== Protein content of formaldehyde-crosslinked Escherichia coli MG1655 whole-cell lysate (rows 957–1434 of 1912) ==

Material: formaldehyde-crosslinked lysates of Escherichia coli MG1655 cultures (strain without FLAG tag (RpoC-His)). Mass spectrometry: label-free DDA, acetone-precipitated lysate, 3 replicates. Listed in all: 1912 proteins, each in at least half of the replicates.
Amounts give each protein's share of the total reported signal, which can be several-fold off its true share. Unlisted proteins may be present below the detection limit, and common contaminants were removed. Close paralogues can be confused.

Gene	Abundance (ppm)	Detected in
aroL	100	3/3
hemX	100	3/3
gcvR	100	3/3
waaQ	100	3/3
pflA	100	3/3
gpmB	100	3/3
pqiB	100	3/3
carA	100	3/3
cysE	100	3/3
tolQ	100	3/3
yecM	100	3/3
lptG	100	3/3
ftsI	100	3/3
csqR	100	3/3
ribA	100	3/3
cra	100	3/3
fabY	100	3/3
lpxC	100	3/3
hisJ	100	3/3
trkA	100	3/3
coaD	100	3/3
ibaG	99	3/3
rpoS	99	3/3
rsmI	99	3/3
fhuA	99	3/3
yccU	98	3/3
mppA	98	3/3
frdB	98	3/3
dctA	97	3/3
glnB	97	3/3
tsaB	97	3/3
yihX	97	3/3
xerC	97	3/3
ydhQ	97	3/3
queC	97	3/3
ratA	96	3/3
smpB	96	3/3
mscK	96	3/3
pyrD	96	3/3
yfhM	96	3/3
glgC	95	3/3
coaA	95	3/3
rsd	95	3/3
rsmB	95	3/3
damX	94	3/3
uvrB	94	3/3
wecB	94	3/3
artP	94	3/3
zapD	94	3/3
uvrA	93	3/3
feoB	93	3/3
yjeI	93	3/3
iscX	92	3/3
wecE	92	3/3
tas	92	3/3
yffS	92	3/3
gntR	92	3/3
chbB	92	3/3
cydC	92	3/3
hrpA	92	3/3
matP	92	3/3
recR	91	3/3
proXp-y	91	3/3
yqgE	91	3/3
ydcL	91	3/3
metL	90	3/3
sufS	90	3/3
frmB	90	3/3
sdhC	90	2/3
glgA	90	3/3
nanE	90	3/3
ygiM	89	3/3
nanK	89	3/3
epd	89	3/3
yhhX	89	3/3
ddlB	89	3/3
dnaT	88	3/3
pdhR	88	3/3
trmD	88	3/3
yegD	88	3/3
lolE	88	3/3
ubiK	88	3/3
yecF	88	3/3
purF	88	3/3
yecA	87	3/3
glgB	87	3/3
yejL	87	3/3
yhjJ	87	3/3
rlmA	87	3/3
yiiQ	86	3/3
yjdC	86	3/3
pdxH	86	3/3
truB	86	3/3
ung	86	3/3
cnu	86	3/3
rfaH	85	3/3
ybeL	85	3/3
lptF	85	3/3
ldcA	85	3/3
dnaX	85	3/3
glpR	85	3/3
lpxM	84	3/3
malQ	84	3/3
pyrB	84	3/3
cytR	84	3/3
katE	83	3/3
cheW	83	3/3
recJ	83	3/3
yceF	83	3/3
wbbK	83	3/3
ygiC	82	3/3
mltB	82	3/3
glnD	82	3/3
uvrY	82	3/3
murB	82	3/3
amiA	82	3/3
sodC	82	3/3
argP	82	3/3
malF	82	3/3
pcnB	82	3/3
ydjF	81	3/3
pdeK	81	3/3
ptsN	81	3/3
ydhV	81	3/3
mukF	81	3/3
insH11/insH10/insH9/…	81	3/3
yhaJ	81	3/3
lplA	81	3/3
garD	81	3/3
fadE	80	3/3
modF	80	3/3
ydcY	80	3/3
rna	80	3/3
slyA	80	3/3
yceB	80	3/3
rof	80	3/3
thrB	79	3/3
livJ	79	3/3
rimI	78	3/3
yebF	78	3/3
fliA	78	3/3
nlpD	77	3/3
purM	77	3/3
fldA	77	3/3
nagC	77	3/3
uvrC	77	3/3
lptA	77	3/3
roxA	77	3/3
aldB	77	3/3
garL	77	3/3
tyrR	76	3/3
yfeY	76	3/3
ltaE	76	3/3
dapB	76	3/3
lptM	76	3/3
tatE	76	3/3
panZ	76	3/3
yahO	76	3/3
nuoH	76	3/3
gloB	76	3/3
lepB	76	3/3
rnk	75	3/3
yfaY	75	3/3
nmpC	75	3/3
sppA	75	3/3
rraA	75	3/3
lamB	75	3/3
ilvB	75	3/3
fetA	75	3/3
ilvD	75	3/3
narH	74	3/3
proP	74	3/3
cfa	74	3/3
cyaY	74	3/3
ppx	74	3/3
glsA1	74	3/3
ansB	73	3/3
fadH	73	3/3
rph	73	3/3
uvrD	73	3/3
oppB	73	3/3
lolA	73	3/3
mscM	73	3/3
sbcC	73	3/3
ispE	72	3/3
slt	72	3/3
aroC	72	3/3
baeR	72	3/3
cueO	72	3/3
ydhR	72	3/3
mglC	71	3/3
ydcI	71	3/3
caiA	71	3/3
yigA	71	3/3
cheA	71	3/3
srkA	71	3/3
relB	71	3/3
sufC	70	3/3
hha	70	3/3
cstA	70	3/3
yjhU	70	3/3
entE	70	3/3
cysB	70	3/3
pal	70	3/3
ybfE	70	3/3
relA	70	3/3
manY	70	3/3
fucI	69	3/3
qorA	69	3/3
murI	69	3/3
lolC	69	3/3
btuE	69	3/3
recF	69	2/3
rffH	69	3/3
yggL	69	3/3
gstB	68	3/3
yiaJ	68	3/3
glnQ	68	3/3
rpe	68	3/3
dnaB	68	3/3
nagK	68	3/3
yejF	68	3/3
hsdS	67	3/3
rcnB	67	3/3
yjaG	67	3/3
yqaB	67	3/3
ygaM	67	2/3
aroF	67	3/3
diaA	67	3/3
aroE	67	3/3
yebO	67	3/3
ompF	67	3/3
fimD	66	3/3
tatA	66	3/3
menC	66	3/3
aroA	66	3/3
frsA	66	3/3
btuB	66	3/3
nagZ	66	3/3
purK	66	3/3
amiC	65	3/3
pepT	65	3/3
msrA	65	3/3
rlhA	65	3/3
dcd	65	3/3
rseB	65	3/3
rep	65	3/3
mrcB	65	3/3
ompT	65	3/3
ispF	65	3/3
murG	65	3/3
msrC	64	3/3
ygiQ	64	3/3
mak	64	3/3
rseA	64	3/3
qmcA	64	3/3
ispD	64	3/3
rnd	64	3/3
lpxL	64	3/3
tsaE	63	3/3
fucO	63	3/3
lrhA	63	3/3
mrcA	63	3/3
fecE	63	3/3
hypE	63	3/3
potC	63	3/3
ubiI	63	3/3
rpoN	62	3/3
entB	62	3/3
dtd	62	3/3
mlaE	62	3/3
dld	62	3/3
hemG	61	3/3
lgt	61	3/3
envZ	61	3/3
yicH	61	3/3
fadD	61	3/3
miaA	61	3/3
hemC	61	3/3
minC	61	3/3
yccJ	61	3/3
dcuA	61	3/3
rcsD	61	3/3
gudD	61	3/3
argE	61	3/3
rstB	61	3/3
nudJ	61	3/3
fabR	60	3/3
dsbG	60	3/3
pdxI	60	3/3
yfeC	60	3/3
trpB	59	3/3
yqcA	59	3/3
ftsN	59	3/3
ykgF	59	3/3
trmH	59	3/3
yqcC	59	3/3
ubiH	58	3/3
tatB	58	3/3
fadB	58	3/3
yqjI	58	3/3
yggT	58	3/3
nrdR	58	3/3
rnt	58	3/3
alaC	57	3/3
astC	57	3/3
purD	57	3/3
yidB	57	3/3
bioH	57	3/3
hpf	57	2/3
cydD	57	3/3
dedD	57	3/3
cpxA	57	3/3
gltD	56	3/3
yniA	56	3/3
tdk	56	3/3
ynaI	56	3/3
rpoE	56	3/3
yeiE	56	3/3
pyrI	56	3/3
yojI	56	3/3
fliG	56	3/3
ftsP	55	3/3
epmB	55	3/3
alaA	55	3/3
rhlE	55	3/3
yejM	55	3/3
mltG	55	3/3
trhO	54	3/3
ppk	54	3/3
mqo	54	3/3
mtfA	54	3/3
csdE	54	3/3
yhiI	54	3/3
glsA2	54	3/3
ygdI	54	3/3
sbcB	54	3/3
edd	54	3/3
yiiM	54	3/3
surE	54	3/3
yaiL	54	3/3
dusB	53	3/3
ybaK	53	3/3
yoaB	53	3/3
codA	52	3/3
cysZ	52	2/3
trxC	52	3/3
yigL	52	3/3
yeiR	52	3/3
argH	52	3/3
tonB	52	3/3
plsC	52	3/3
tsr	52	3/3
sra	52	3/3
yddE	52	2/3
tcdA	51	3/3
argR	51	3/3
ptsP	51	3/3
lipB	51	3/3
fhuC	51	3/3
iclR	51	3/3
nadR	51	3/3
purT	51	3/3
sufB	51	3/3
truA	51	3/3
smrB	51	3/3
pdxA	51	3/3
asmA	51	3/3
glnE	51	3/3
zur	50	3/3
ade	50	3/3
yghA	50	3/3
btsR	50	3/3
trpA	50	3/3
moaE	50	3/3
metH	50	3/3
xylA	50	3/3
nudF	50	3/3
eco	50	2/3
dacB	50	3/3
pcm	50	3/3
rbn	49	3/3
lapA	49	3/3
ubiT	49	3/3
ybaL	49	3/3
yoaE	49	3/3
ghxP	49	3/3
ytfQ	49	3/3
yrfF	49	3/3
uspD	48	3/3
sdhD	48	3/3
panF	48	3/3
lnt	48	3/3
lolB	48	3/3
yegP	48	3/3
dnaA	48	3/3
lptC	48	3/3
rseP	48	3/3
ybjS	48	3/3
tehB	48	3/3
rnhB	47	3/3
rsmE	47	3/3
fliM	47	3/3
entC	47	3/3
baeS	47	3/3
rbbA	47	3/3
moaD	47	3/3
dicA	46	3/3
syd	46	3/3
flgM	46	3/3
pstB	46	3/3
nuoJ	46	3/3
serB	46	3/3
sapF	46	3/3
moaC	46	3/3
fadA	46	2/3
metC	46	3/3
emtA	46	3/3
panD	45	3/3
gloA	45	3/3
nlpI	45	3/3
yffB	45	3/3
aroH	45	3/3
copA	45	3/3
ybhG	45	3/3
folK	45	3/3
feoA	45	3/3
dapE	45	3/3
rmuC	44	3/3
putP	44	3/3
ribD	44	3/3
rimP	44	3/3
moaB	44	3/3
yrfG	44	3/3
narG	44	3/3
ygiS	44	3/3
menD	44	3/3
pliG	44	3/3
ilvN	43	3/3
nanR	43	3/3
pabB	43	3/3
mdoD	43	3/3
hisH	43	3/3
pqqL	43	3/3
ftsX	43	3/3
ycfH	43	3/3
gluQ	43	3/3
alr	43	3/3
nemA	42	3/3
ahr	42	3/3
radA	42	3/3
ftsB	42	3/3
ulaR	42	3/3
mrdA	42	3/3
sdiA	42	3/3
aroD	41	3/3
tcyP	41	3/3
ykgE	41	3/3
yjbQ	41	3/3
acpS	41	3/3
mntR	41	3/3
ybjN	41	3/3
dxr	41	3/3
rlmJ	41	3/3
fpr	41	3/3
glnP	41	3/3
rsxC	41	3/3
hemW	41	3/3
tesA	40	3/3
nuoK	40	2/3
ybcJ	40	3/3
cutC	40	3/3
hemH	40	3/3
purN	40	3/3
hemD	40	3/3
ybhB	39	3/3
lysA	39	3/3
ruvC	39	3/3